## MRPS18A (Mitochondrial ribosomal protein S18A), Chlorocebus sabaeus

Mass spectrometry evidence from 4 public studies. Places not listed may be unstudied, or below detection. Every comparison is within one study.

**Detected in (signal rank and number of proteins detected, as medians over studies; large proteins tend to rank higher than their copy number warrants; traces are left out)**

- COS-7 cells — #1700 of 7900 (1 study)
- Vero E6 cells — #1500 of 5100 (2 studies, 1000 to 2000)
- Vero E6 cells (Chlorocebus sabaeus with Severe acute respiratory syndrome coronavirus 2) — #2200 of 4400 (3 studies, 1000 to 2300)